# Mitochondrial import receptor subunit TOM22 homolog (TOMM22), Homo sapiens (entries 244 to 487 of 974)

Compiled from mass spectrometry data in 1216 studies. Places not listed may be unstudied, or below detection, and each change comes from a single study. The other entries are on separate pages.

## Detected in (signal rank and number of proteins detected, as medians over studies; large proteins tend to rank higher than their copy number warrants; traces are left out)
- lentoid bodies  #1800 of 8700 (1 study)
- T cells  #1200 of 3700 (5 studies, 470 to 1400)
- THP-1 cells (Homo sapiens with Mycobacterium marinum)  #1100 of 3100 (1 study)
- BT-20 cells  #1500 of 6000 (2 studies, 650 to 2300)
- SH-SY5Y cells  #1600 of 7300 (12 studies, middle half 970 to 3000)
- MNT-1 cells  #1500 of 5800 (2 studies, 1000 to 1900)
- AsPC-1 cells  #1200 of 4000 (3 studies, 1200 to 1900)
- SIG-M5 cells  #1500 of 5800 (1 study)
- ACH-3P cells  #980 of 2600 (1 study)
- BJ-5ta cells  #1500 of 6400 (1 study)
- neural progenitor cells  #1600 of 6500 (4 studies, 650 to 3400)
- medulloblastoma  #1700 of 7700 (2 studies, 1200 to 2200)
- SF188 cells  #1000 of 2800 (1 study)
- brain  #1400 of 5100 (3 studies, 970 to 2200)
- epidermis  #830 of 1900 (1 study)
- enteroids  #1500 of 6300 (1 study)
- HaCaT cells  #1100 of 3200 (8 studies, middle half 830 to 1300)
- bone marrow mesenchymal stromal cells  #1400 of 4800 (2 studies, 730 to 2000)
- LN-229 cells  #1100 of 2900 (1 study)
- A1847 cells  #1300 of 4400 (1 study)
- cholangiocytes  #1700 of 7500 (1 study)
- sperm  #1100 of 3200 (6 studies, 380 to 2200)
- A431 cells  #1600 of 6200 (4 studies, 83 to 5400)
- T24 cells  #1500 of 5700 (3 studies, 1300 to 2100)
- bone marrow mesenchymal stem cells  #820 of 1700 (1 study)
- MOLT-16 cells  #1100 of 3400 (1 study)
- fibroblasts  #1500 of 6000 (4 studies, 590 to 2800)
- ACHN cells  #1200 of 3400 (1 study)
- brainstem organoids  #1100 of 3000 (1 study)
- OVSAHO cells  #1400 of 5000 (1 study)
- iPSC-derived midbrain progenitor cells  #1600 of 6700 (1 study)
- peripheral blood leukocytes  #1300 of 4100 (1 study)
- DKFZ-BT40 cells  #1500 of 5600 (1 study)
- hTERT-BJ-5ta fibroblasts  #960 of 2300 (1 study)
- HSMM-C3 cells  #1300 of 4100 (1 study)
- CaOV3 cells  #1400 of 5000 (1 study)
- OCI-AML2 cells  #1500 of 5200 (2 studies, 1300 to 1600)
- SK-N-BE(2) cells (Homo sapiens with Human alphaherpesvirus 3)  #1500 of 5600 (1 study)
- WPMY-1 cells  #1100 of 3100 (1 study)
- pancreatic stellate cells  #1300 of 4200 (1 study)
- head and neck squamous cell carcinoma tumor  #1900 of 9200 (1 study)
- triple-negative breast cancer cells  #960 of 2300 (1 study)
- MCF7-TR cells  #1100 of 3100 (1 study)
- placenta barrier model  #1700 of 7000 (1 study)
- HUVEC  #1600 of 6300 (6 studies, 570 to 3900)
- CCRF-CEM cells  #1200 of 3600 (1 study)
- B-ALL cells  #870 of 1800 (1 study)
- iPSC-derived macrophages  #1200 of 3700 (3 studies, 370 to 2100)
- liver sinusoidal endothelial cells  #1700 of 6800 (1 study)
- spleen  #1200 of 3200 (1 study)
- UM-UC-3 cells  #1300 of 4100 (2 studies, 950 to 1700)
- DU145 cells  #1600 of 6200 (2 studies, 1500 to 1700)
- RPTEC/TERT1 cells  #1200 of 3300 (2 studies, 1100 to 1300)
- GAMG cells  #1700 of 7000 (2 studies, 1500 to 2000)
- LS180 cells  #2100 of 11000 (1 study)
- SK-OV-3 cells  #1300 of 3900 (4 studies, 540 to 1700)
- OCI-AML5 cells  #1600 of 5900 (1 study)
- HFF-1 cells (Homo sapiens with Human betaherpesvirus 5)  #1500 of 5100 (1 study)
- KYSE-270 cells  #1900 of 8300 (1 study)
- Calu-3 cells  #1800 of 7400 (2 studies, 530 to 3000)
- Ramos cells  #1400 of 4500 (5 studies, 1100 to 2300)
- SUM159PT cells  #1600 of 5600 (6 studies, 270 to 2500)
- breast tumor  #1400 of 4600 (5 studies, 440 to 2200)
- colon goblet cells  #1700 of 6800 (1 study)
- kidney cortex  #1400 of 4600 (2 studies, 1000 to 1800)
- Hs 766T cells  #1000 of 2400 (2 studies, 980 to 1100)
- PL45 cells  #1000 of 2500 (1 study)
- A549-ACE2 cells (Homo sapiens with Severe acute respiratory syndrome-related coronavirus)  #1600 of 5700 (1 study)
- iPS cells  #1200 of 3400 (5 studies, 570 to 1700)
- neural stem cell spheroids  #1100 of 2600 (1 study)
- LOUCY cells  #1300 of 3600 (1 study)
- right ventricle myocardium  #1100 of 2600 (1 study)
- temporal cortex  #1500 of 5300 (1 study)
- P12-ICHIKAWA cells  #1200 of 3300 (1 study)
- A549-ACE2 cells  #1600 of 5400 (2 studies, 1500 to 1600)
- left ventricle  #1500 of 5000 (5 studies, 910 to 3300)
- NB4 cells  #1500 of 4900 (2 studies, 1300 to 1700)
- MKN45 cells  #1000 of 2400 (1 study)
- DKFZ-BT66 cells  #1600 of 5700 (1 study)
- EBC-1 cells  #1500 of 5000 (2 studies, 1100 to 1900)
- HepaRG cells  #1000 of 2200 (3 studies, 910 to 1100)
- Caki-1 cells  #1100 of 2800 (2 studies)
- myocardium  #1700 of 6000 (1 study)
- A549-ACE2 cells (Homo sapiens with Severe acute respiratory syndrome coronavirus 2)  #1600 of 5400 (2 studies, 1500 to 1700)
- left atrial appendage  #1000 of 2200 (1 study)
- colorectal tumor  #1500 of 5100 (4 studies, 1300 to 1900)
- RCC4 cells  #1700 of 6300 (1 study)
- prefrontal cortex  #1500 of 5000 (2 studies, 830 to 2200)
- teratoma  #1300 of 3400 (1 study)
- pancreatic ductal adenocarcinoma cells  #830 of 1400 (1 study)
- H441 cells  #1600 of 5500 (2 studies, 1400 to 1800)
- SUIT-2 cells  #1000 of 2300 (2 studies, 1000 to 1100)
- NCI-H2030 cells  #1600 of 5600 (2 studies, 870 to 2400)
- VCaP cells  #1700 of 6300 (2 studies, 770 to 2700)
- UT-7 cells  #1700 of 5900 (1 study)
- lymphoblastoid cells  #1300 of 3600 (2 studies, 950 to 1700)
- urothelial tumoroids  #1400 of 3800 (1 study)
- MCF-7 cells  #1500 of 4300 (32 studies, middle half 990 to 2200)
- MDA-MB-231 cells  #1400 of 4200 (27 studies, middle half 1100 to 2000)
- IMR-90 cells  #1900 of 7500 (1 study)
- MDA-MB-436 cells  #900 of 1600 (1 study)
- intrahepatic cholangiocarcinoma cell lines  #1200 of 2700 (1 study)
- iPSC-derived podocytes  #1300 of 3400 (1 study)
- A431/CCKBR cells  #1300 of 3500 (1 study)
- SK-MEL-147 cells  #2000 of 8000 (1 study)
- bone marrow mesenchymal progenitor cells  #1300 of 3500 (1 study)
- hepatic progenitor cells  #1300 of 3400 (1 study)
- white matter  #1400 of 4000 (2 studies, 720 to 2100)
- SW48 cells  #1300 of 3400 (1 study)
- HPAC cells  #1100 of 2400 (3 studies, 830 to 1100)
- frontal lobe  #1200 of 3000 (1 study)
- prostate cancer organoids  #1900 of 7100 (1 study)
- pancreatic ductal adenocarcinoma xenograft (Homo sapiens with Mus musculus)  #1200 of 2800 (1 study)
- ALL-SIL cells  #1300 of 3300 (1 study)
- patient-derived glioblastoma cells  #1500 of 4100 (1 study)
- HFF-1 cells  #1700 of 5400 (3 studies, 1400 to 2500)
- THP-1 macrophages  #1600 of 4900 (7 studies, 1000 to 4700)
- MM.1S cells  #1700 of 5600 (8 studies, middle half 1100 to 2500)
- urothelial tumor cells  #1400 of 3700 (1 study)
- keratinocytes  #1500 of 4200 (5 studies, 1200 to 3100)
- SW620 cells  #1600 of 5000 (6 studies, 310 to 4300)
- MEG-01 cells  #2000 of 7300 (2 studies, 920 to 3000)
- AML blasts  #1600 of 5000 (1 study)
- SU-DIPGXIII cells  #1200 of 2600 (1 study)
- Calu-3 cells (Homo sapiens with Severe acute respiratory syndrome coronavirus 2)  #2000 of 7400 (4 studies, 560 to 3200)
- coronary artery endothelial cells  #1500 of 3900 (2 studies, 1200 to 1700)
- iPSC-derived neural stem cells (Homo sapiens with Zika virus)  #900 of 1500 (1 study)
- ECRF24 cells  #1300 of 3300 (1 study)
- 2102Ep cells  #1300 of 3200 (1 study)
- TEX cells  #1900 of 6800 (1 study)
- NT2-D1 cells  #1600 of 4800 (1 study)
- gingival fibroblasts (Homo sapiens with Human alphaherpesvirus 1)  #1700 of 5200 (1 study)
- Panc 10.05 cells  #1800 of 5500 (1 study)
- EA.hy926 cells  #2100 of 7900 (2 studies, 1200 to 3100)
- iPSC-derived neural stem cells (Homo sapiens with Dengue virus)  #920 of 1500 (1 study)
- paraganglioma  #1400 of 3500 (1 study)
- ES-2 cells  #1700 of 4800 (1 study)
- A549 cells  #2000 of 6700 (22 studies, middle half 1100 to 3100)
- Kasumi-1 cells  #1700 of 5200 (2 studies, 1600 to 1800)
- premotor cortex  #1500 of 3700 (1 study)
- SU.86.86 cells  #2200 of 7900 (1 study)
- HSB-2 cells  #1400 of 3300 (1 study)
- SK-N-SH cells (Homo sapiens with Japanese encephalitis virus)  #1400 of 3200 (1 study)
- medulloblastoma tumor  #2200 of 8300 (1 study)
- bone marrow  #1500 of 3800 (2 studies, 750 to 2300)
- chronic lymphocytic leukemia cells  #1600 of 4000 (2 studies, 1300 to 1800)
- 293T cells  #1800 of 5400 (2 studies, 1200 to 2400)
- Caco-2 cells (Homo sapiens with Severe acute respiratory syndrome coronavirus 2)  #1700 of 5100 (4 studies, 1400 to 3500)
- NUGC-4 cells  #1200 of 2300 (1 study)
- Hep3B2.1-7 cells  #2000 of 6600 (1 study)
- hTERT RPE-1 cells  #2200 of 7800 (2 studies, 1400 to 3000)
- N/TERT keratinocytes  #1700 of 4700 (1 study)
- SK-N-SH cells  #1400 of 3300 (1 study)
- ascending colon  #1200 of 2300 (1 study)
- high-grade glioma  #1500 of 3500 (2 studies, 1300 to 1600)
- HPDE cells  #1200 of 2500 (1 study)
- prostate tumor xenograft  #960 of 1500 (1 study)
- dermal fibroblasts  #1900 of 5900 (5 studies, 610 to 4100)
- hepatic stellate cells  #2000 of 6400 (1 study)
- SGBS preadipocytes  #1300 of 2600 (1 study)
- brown adipocytes  #1400 of 3100 (1 study)
- bone marrow reticulocytes  #1000 of 1700 (1 study)
- LNCaP-abl cells  #1100 of 1900 (1 study)
- NUGC cells  #1200 of 2200 (1 study)
- hepatocyte spheroids  #1400 of 3200 (3 studies, 1100 to 1800)
- pancreatic tumor epithelium  #1400 of 3200 (1 study)
- Capan-2 cells  #1200 of 2400 (3 studies, 1100 to 1800)
- Huh7 cells (Homo sapiens with MERS coronavirus)  #2100 of 6900 (1 study)
- intestinal organoid monolayers (Homo sapiens with microbial community)  #2000 of 6300 (1 study)
- GP2d cells  #2000 of 6200 (1 study)
- low-density neutrophils  #1400 of 3200 (1 study)
- transplanted colon organoids  #1700 of 4700 (1 study)
- AC16 cells (Homo sapiens with Severe acute respiratory syndrome coronavirus 2)  #1700 of 4400 (1 study)
- adipocytes  #1600 of 3700 (2 studies, 1200 to 1900)
- HBLAK cells  #1300 of 2400 (1 study)
- iPSC-derived neural stem cells  #990 of 1500 (1 study)
- intestinal epithelial cell monolayers  #1900 of 5500 (1 study)
- HPNE cells  #1800 of 4900 (1 study)
- oocytes  #1100 of 1900 (1 study)
- PL-21 cells  #2000 of 5700 (1 study)
- A549 cells (Homo sapiens with Human adenovirus C serotype 5)  #1900 of 5600 (1 study)
- MOLT-4 cells  #1900 of 5600 (2 studies, 1900 to 2000)
- ML-2 cells  #2000 of 5800 (1 study)
- A549 cells (Homo sapiens with Severe acute respiratory syndrome coronavirus 2)  #1700 of 4500 (3 studies, 1400 to 4800)
- JJN-3 cells  #2400 of 8400 (1 study)
- hCMEC/D3 cells  #1900 of 5500 (2 studies, 1600 to 2200)
- lung  #1800 of 4700 (7 studies, 1100 to 4100)
- RT-112 cells  #1300 of 2600 (2 studies, 900 to 1700)
- ileum  #1500 of 3500 (1 study)
- 1321N1 cells  #2700 of 11000 (1 study)
- brain microvascular endothelial cells  #1900 of 5100 (4 studies, 1400 to 2600)
- H292 cells  #1100 of 1700 (1 study)
- BE(2)-C cells  #1900 of 5400 (2 studies, 640 to 3200)
- SK-N-SH cells (Homo sapiens with West Nile virus)  #1500 of 3200 (1 study)
- A-498 cells  #1900 of 5300 (2 studies, 1300 to 2500)
- iPSC-derived myoblasts  #2000 of 5700 (1 study)
- occipital cortex  #1600 of 3800 (1 study)
- U937 cells  #1900 of 5400 (6 studies, 810 to 4100)
- TT cells  #2400 of 8100 (1 study)
- SaOS-2 cells  #1900 of 5400 (2 studies, 1800 to 2100)
- Mono-Mac-6 cells  #2100 of 6000 (1 study)
- CFPAC-1 cells  #1200 of 2200 (2 studies, 1100 to 1400)
- aortic smooth muscle cells  #1900 of 5300 (1 study)
- lung microvascular endothelial cells  #1800 of 4600 (1 study)
- skeletal muscle  #1700 of 4200 (5 studies, 990 to 3200)
- adrenal medulla  #1300 of 2400 (1 study)
- BLM cells  #2400 of 7700 (1 study)
- U251 cells  #2000 of 5400 (3 studies, 930 to 2400)
- lung tumor  #1700 of 4100 (4 studies, 1300 to 3700)
- A549-hACE2 cells (Homo sapiens with Severe acute respiratory syndrome coronavirus 2)  #2200 of 6700 (1 study)
- HPAF-II cells  #1400 of 2700 (3 studies, 700 to 2000)
- colon mucosa  #1700 of 3700 (4 studies, 1200 to 2000)
- HFE cells  #1100 of 1700 (1 study)
- UPMD2 cells  #1500 of 3200 (1 study)
- SET-2 cells  #2100 of 5900 (1 study)
- skin fibroblasts  #1600 of 3500 (5 studies, 1100 to 3000)
- cultured breast cell line  #2300 of 6900 (1 study)
- iPSC-derived microglia  #1900 of 4800 (4 studies, 1200 to 2500)
- NCI-H929 cells  #2500 of 8500 (1 study)
- dermal microvascular endothelial cells  #2300 of 6700 (2 studies, 1800 to 2700)
- sputum  #1200 of 2000 (1 study)
- type 1 skeletal muscle fibers  #1200 of 1900 (1 study)
- synovial fibroblasts  #1800 of 4100 (2 studies, 1400 to 2100)
- entorhinal cortex  #1900 of 4800 (1 study)
- NIH:OVCAR-3 cells  #2000 of 4900 (1 study)
- bone marrow plasma cells  #2000 of 4900 (2 studies, 780 to 3200)
- CD3+ T cells  #1600 of 3100 (1 study)
- PEER cells  #1600 of 3400 (1 study)
- naive T cells  #2100 of 5400 (1 study)
- pancreatic duct-like organoids  #2000 of 5200 (2 studies, 710 to 3400)
- induced hepatocytes  #2200 of 5900 (1 study)
- LS1034 cells  #2500 of 7900 (1 study)
- RS4;11 cells  #2200 of 5800 (1 study)
- bronchoalveolar lavage fluid  #1900 of 4600 (1 study)
- A549-hACE2 cells  #2300 of 6700 (1 study)
- KM12C cells  #2300 of 6800 (1 study)
- thyroid  #1200 of 1900 (1 study)
- MKN cells  #1400 of 2200 (1 study)
- exocrine pancreas  #2200 of 5800 (2 studies, 1500 to 2900)
- NCI-H23 cells  #2300 of 6100 (2 studies, 1200 to 3300)
- differentiated neural progenitor cells  #2200 of 5900 (1 study)
- stem cell-derived cerebral organoids  #2200 of 5600 (1 study)
- kidney  #1600 of 3200 (5 studies, 1400 to 4400)
- NCI-H1975 cells  #2200 of 5500 (2 studies, 2100 to 2300)